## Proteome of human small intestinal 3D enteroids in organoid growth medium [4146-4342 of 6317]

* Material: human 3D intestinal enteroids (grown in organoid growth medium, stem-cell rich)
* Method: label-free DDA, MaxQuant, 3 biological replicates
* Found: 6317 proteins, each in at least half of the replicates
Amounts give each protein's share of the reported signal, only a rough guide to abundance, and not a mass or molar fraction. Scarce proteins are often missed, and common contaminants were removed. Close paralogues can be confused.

rank	gene_name	name	abundance (ppm)
4146	LANCL2	LanC-like protein 2	8.2
4147	POLR1B	DNA-directed RNA polymerase I subunit RPA2	8.2
4148	AIDA	Axin interactor, dorsalization-associated protein	8.2
4149	SRR	Serine racemase	8.2
4150	SELENOS	Selenoprotein S	8.2
4151	DDX41	Probable ATP-dependent RNA helicase DDX41	8.2
4152	MED1	Mediator of RNA polymerase II transcription subunit 1	8.2
4153	ZCCHC8	Zinc finger CCHC domain-containing protein 8	8.2
4154	RALBP1	RalA-binding protein 1	8.2
4155	STAG1	Cohesin subunit SA-1	8.2
4156	BAK1	Bcl-2 homologous antagonist/killer	8.2
4157	NKRF	NF-kappa-B-repressing factor	8.1
4158	CHPF	Chondroitin sulfate synthase 2	8.1
4159	HEATR5A	HEAT repeat-containing protein 5A	8.1
4160	COMMD5	COMM domain-containing protein 5	8.1
4161	MCEE	Methylmalonyl-CoA epimerase, mitochondrial	8.1
4162	XPNPEP2	Xaa-Pro aminopeptidase 2	8.1
4163	MON1B	Vacuolar fusion protein MON1 homolog B	8.1
4164	ARPC1A	Actin-related protein 2/3 complex subunit 1A	8.1
4165	PRCP	Lysosomal Pro-X carboxypeptidase	8.1
4166	RPRD2	Regulation of nuclear pre-mRNA domain-containing protein 2	8.1
4167	CDK6	Cyclin-dependent kinase 6	8.1
4168	ASCC1	Activating signal cointegrator 1 complex subunit 1	8.1
4169	AGMAT	Guanidino acid hydrolase, mitochondrial	8.1
4170	VPS50	Syndetin	8.1
4171	TBC1D17	TBC1 domain family member 17	8.1
4172	UBR2	E3 ubiquitin-protein ligase UBR2	8.1
4173	UAP1L1	UDP-N-acetylhexosamine pyrophosphorylase-like protein 1	8.1
4174	SLC35A4	SLC35A4 upstream open reading frame protein	8
4175	LIPG	Endothelial lipase	8
4176	GRAMD4	GRAM domain-containing protein 4	8
4177	TRAPPC10	Trafficking protein particle complex subunit 10	8
4178	GSTCD	Glutathione S-transferase C-terminal domain-containing protein	8
4179	ABCF3	ATP-binding cassette sub-family F member 3	8
4180	TRAPPC11	Trafficking protein particle complex subunit 11	8
4181	GFM2	Ribosome-releasing factor 2, mitochondrial	8
4182	TMEM201	Transmembrane protein 201	8
4183	RNASE1	Ribonuclease pancreatic	8
4184	SPEN	Msx2-interacting protein	8
4185	NUB1	NEDD8 ultimate buster 1	8
4186	CRELD2	Protein disulfide isomerase CRELD2	8
4187	RAB11A	Ras-related protein Rab-11A	8
4188	RNF170	E3 ubiquitin-protein ligase RNF170	8
4189	CD74	HLA class II histocompatibility antigen gamma chain	7.9
4190	UTP6	U3 small nucleolar RNA-associated protein 6 homolog	7.9
4191	RAPH1	Ras-associated and pleckstrin homology domains-containing protein 1	7.9
4192	PALS1	Protein PALS1	7.9
4193	DYNLT3	Dynein light chain Tctex-type 3	7.9
4194	BCAR1	Breast cancer anti-estrogen resistance protein 1	7.9
4195	TMX4	Thioredoxin-related transmembrane protein 4	7.9
4196	EXOSC1	Exosome complex component CSL4	7.9
4197	BABAM1	BRISC and BRCA1-A complex member 1	7.9
4198	FAM234A	Protein FAM234A	7.9
4199	CLIC6	Chloride intracellular channel protein 6	7.9
4200	DCTN6	Dynactin subunit 6	7.9
4201	SLC25A12	Electrogenic aspartate/glutamate antiporter SLC25A12, mitochondrial	7.9
4202	ARFGAP2	ADP-ribosylation factor GTPase-activating protein 2	7.9
4203	RNF114	E3 ubiquitin-protein ligase RNF114	7.9
4204	HPS6	BLOC-2 complex member HPS6	7.9
4205	SEPHS2	Selenide, water dikinase 2	7.9
4206	CLDN4	Claudin-4	7.9
4207	GGT6	Glutathione hydrolase 6	7.9
4208	HMGN5	High mobility group nucleosome-binding domain-containing protein 5	7.9
4209	TMEM63B	Mechanosensitive cation channel TMEM63B	7.8
4210	CXorf38	Uncharacterized protein CXorf38	7.8
4211	CTDP1	RNA polymerase II subunit A C-terminal domain phosphatase	7.8
4212	MRM3	rRNA methyltransferase 3, mitochondrial	7.8
4213	RIMOC1	RAB7A-interacting MON1-CCZ1 complex subunit 1	7.8
4214	SFT2D3	Vesicle transport protein SFT2C	7.8
4215	CHEK2	Serine/threonine-protein kinase Chk2	7.8
4216	CISD3	CDGSH iron-sulfur domain-containing protein 3, mitochondrial	7.8
4217	COA7	Cytochrome c oxidase assembly factor 7	7.8
4218	ANKRD28	Serine/threonine-protein phosphatase 6 regulatory ankyrin repeat subunit A	7.8
4219	TAGLN	Transgelin	7.8
4220	MRPL51	Large ribosomal subunit protein mL51	7.8
4221	CDK7	Cyclin-dependent kinase 7	7.8
4222	PHF6	PHD finger protein 6	7.7
4223	ZNF638	Zinc finger protein 638	7.7
4224	PPM1F	Protein phosphatase 1F	7.7
4225	TUBGCP6	Gamma-tubulin complex component 6	7.7
4226	WTAP	Pre-mRNA-splicing regulator WTAP	7.7
4227	TCF20	Transcription factor 20	7.7
4228	NECAP1	Adaptin ear-binding coat-associated protein 1	7.7
4229	SEC11C	Signal peptidase complex catalytic subunit SEC11C	7.7
4230	GDF15	Growth/differentiation factor 15	7.7
4231	NDUFB2	NADH dehydrogenase [ubiquinone] 1 beta subcomplex subunit 2, mitochondrial	7.7
4232	CST3	Cystatin-C	7.7
4233	PPP1R10	Serine/threonine-protein phosphatase 1 regulatory subunit 10	7.7
4234	NSUN5	28S rRNA (cytosine-C(5))-methyltransferase	7.7
4235	SELENOH	Selenoprotein H	7.7
4236	RPTOR	Regulatory-associated protein of mTOR	7.7
4237	HSDL1	Inactive hydroxysteroid dehydrogenase-like protein 1	7.7
4238	UBE3B	Ubiquitin-protein ligase E3B	7.6
4239	PALM3	Paralemmin-3	7.6
4240	CEP43	Centrosomal protein 43	7.6
4241	THOC7	THO complex subunit 7	7.6
4242	UCK2	Uridine-cytidine kinase 2	7.6
4243	COMMD4	COMM domain-containing protein 4	7.6
4244	PRTFDC1	Phosphoribosyltransferase domain-containing protein 1	7.6
4245	GATB	Glutamyl-tRNA(Gln) amidotransferase subunit B, mitochondrial	7.6
4246	HECTD1	E3 ubiquitin-protein ligase HECTD1	7.6
4247	GSDMD	Gasdermin-D	7.6
4248	RDH5	Retinol dehydrogenase 5	7.6
4249	LRRC75A	Leucine-rich repeat-containing protein 75A	7.6
4250	APOL2	Apolipoprotein L2	7.6
4251	GAS6	Growth arrest-specific protein 6	7.6
4252	FBXW9	F-box/WD repeat-containing protein 9	7.5
4253	SMIM20	Small integral membrane protein 20	7.5
4254	ASF1A	Histone chaperone ASF1A	7.5
4255	WDR48	WD repeat-containing protein 48	7.5
4256	GPATCH8	G patch domain-containing protein 8	7.5
4257	VPS13D	Intermembrane lipid transfer protein VPS13D	7.5
4258	PLPP6	Polyisoprenoid diphosphate/phosphate phosphohydrolase PLPP6	7.5
4259	NPEPL1	Probable aminopeptidase NPEPL1	7.5
4260	TMEM14C	Transmembrane protein 14C	7.5
4261	SAP30	Histone deacetylase complex subunit SAP30	7.5
4262	PPP2R5C	Serine/threonine-protein phosphatase 2A 56 kDa regulatory subunit gamma isoform	7.5
4263	UBE2E1/UBE2E3	Ubiquitin-conjugating enzyme E2 E1	7.5
4264	FKBP11	Peptidyl-prolyl cis-trans isomerase FKBP11	7.4
4265	COMMD8	COMM domain-containing protein 8	7.4
4266	PQBP1	Polyglutamine-binding protein 1	7.4
4267	PPFIBP1	Liprin-beta-1	7.4
4268	SLC44A2	Choline transporter-like protein 2	7.4
4269	RICTOR	Rapamycin-insensitive companion of mTOR	7.4
4270	RAB12	Ras-related protein Rab-12	7.4
4271	FYTTD1	UAP56-interacting factor	7.4
4272	GABPA	GA-binding protein alpha chain	7.4
4273	UQCC2	Ubiquinol-cytochrome c reductase complex assembly factor 2	7.4
4274	ACOT2/ACOT1	Acyl-coenzyme A thioesterase 2, mitochondrial	7.4
4275	SCARA5	Scavenger receptor class A member 5	7.4
4276	LRRC57	Leucine-rich repeat-containing protein 57	7.4
4277	SENP3	Sentrin-specific protease 3	7.4
4278	C2CD2L	Phospholipid transfer protein C2CD2L	7.3
4279	LMCD1	LIM and cysteine-rich domains protein 1	7.3
4280	KDM5C	Lysine-specific demethylase 5C	7.3
4281	METTL16	RNA N(6)-adenosine-methyltransferase METTL16	7.3
4282	FRMD8	FERM domain-containing protein 8	7.3
4283	CHAMP1	Chromosome alignment-maintaining phosphoprotein 1	7.3
4284	DOHH	Deoxyhypusine hydroxylase	7.3
4285	VEZT	Vezatin	7.3
4286	MED15	Mediator of RNA polymerase II transcription subunit 15	7.3
4287	REEP3	Receptor expression-enhancing protein 3	7.3
4288	YIPF6	Protein YIPF6	7.3
4289	ZBTB7B	Zinc finger and BTB domain-containing protein 7B	7.3
4290	RPS6KB2	Ribosomal protein S6 kinase beta-2	7.3
4291	ENOSF1	Mitochondrial enolase superfamily member 1	7.3
4292	GNL2	Nucleolar GTP-binding protein 2	7.3
4293	NGDN	Neuroguidin	7.3
4294	KIF11	Kinesin-like protein KIF11	7.2
4295	DEGS1	Sphingolipid delta(4)-desaturase DES1	7.2
4296	DENND10/DENND10P1	DENN domain-containing protein 10	7.2
4297	TMEM41B	Transmembrane protein 41B	7.2
4298	EIF2D	Eukaryotic translation initiation factor 2D	7.2
4299	NOSIP	Nitric oxide synthase-interacting protein	7.2
4300	RMC1	Regulator of MON1-CCZ1 complex	7.2
4301	UQCC1	Ubiquinol-cytochrome c reductase complex assembly factor 1	7.2
4302	ARL2BP	ADP-ribosylation factor-like protein 2-binding protein	7.2
4303	GPKOW	G-patch domain and KOW motifs-containing protein	7.2
4304	FBXO3	F-box only protein 3	7.2
4305	KHK	Ketohexokinase	7.2
4306	NMI	N-myc-interactor	7.2
4307	NECTIN1	Nectin-1	7.2
4308	NMNAT1	Nicotinamide/nicotinic acid mononucleotide adenylyltransferase 1	7.2
4309	RRAGA/RRAGB	Ras-related GTP-binding protein A	7.2
4310	PSEN1	Presenilin-1	7.2
4311	TMEM177	Transmembrane protein 177	7.2
4312	RSF1	Remodeling and spacing factor 1	7.2
4313	TMEM135	Transmembrane protein 135	7.1
4314	ZPR1	Zinc finger protein ZPR1	7.1
4315	RBM12B	RNA-binding protein 12B	7.1
4316	NFYC	Nuclear transcription factor Y subunit gamma	7.1
4317	TMEM102	Transmembrane protein 102	7.1
4318	TERF2	Telomeric repeat-binding factor 2	7.1
4319	GDAP1	Ganglioside-induced differentiation-associated protein 1	7.1
4320	YY1	Transcriptional repressor protein YY1	7.1
4321	SLC12A9	Solute carrier family 12 member 9	7.1
4322	ADO	2-aminoethanethiol dioxygenase	7.1
4323	MPHOSPH8	M-phase phosphoprotein 8	7.1
4324	ATM	Serine-protein kinase ATM	7.1
4325	RASSF5	Ras association domain-containing protein 5	7.1
4326	TEX2	Testis-expressed protein 2	7.1
4327	FAM120B	Constitutive coactivator of peroxisome proliferator-activated receptor gamma	7.1
4328	LMTK2	Serine/threonine-protein kinase LMTK2	7.1
4329	HOOK3	Protein Hook homolog 3	7.1
4330	TSPAN3	Tetraspanin-3	7.1
4331	PARD3	Partitioning defective 3 homolog	7
4332	DHODH	Dihydroorotate dehydrogenase (quinone), mitochondrial	7
4333	COQ8B	Atypical kinase COQ8B, mitochondrial	7
4334	DNAJB6	DnaJ homolog subfamily B member 6	7
4335	F3	Tissue factor	7
4336	FHIP2B	FHF complex subunit HOOK-interacting protein 2B	7
4337	STAT5A	Signal transducer and activator of transcription 5A	7
4338	NEDD1	Protein NEDD1	7
4339	UBAP2	Ubiquitin-associated protein 2	7
4340	PEX1	Peroxisomal ATPase PEX1	7
4341	UBE2G2	Ubiquitin-conjugating enzyme E2 G2	7
4342	PACSIN3	Protein kinase C and casein kinase substrate in neurons protein 3	7